# Cortolone glucuronide

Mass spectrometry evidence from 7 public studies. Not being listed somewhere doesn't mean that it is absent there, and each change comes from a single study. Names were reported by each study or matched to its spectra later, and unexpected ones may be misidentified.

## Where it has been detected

• blood plasma (Homo sapiens) | 6 studies
• feces (microbial community with Homo sapiens) | 1 study

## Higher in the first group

• obesity without neuropathy vs lean controls — blood plasma of obese adults vs blood plasma of lean adults without neuropathy — 1.8-fold (n=43)
• obese with neuropathy vs lean controls — blood plasma of obese adults vs blood plasma of lean adults without neuropathy — 1.9-fold (n=43)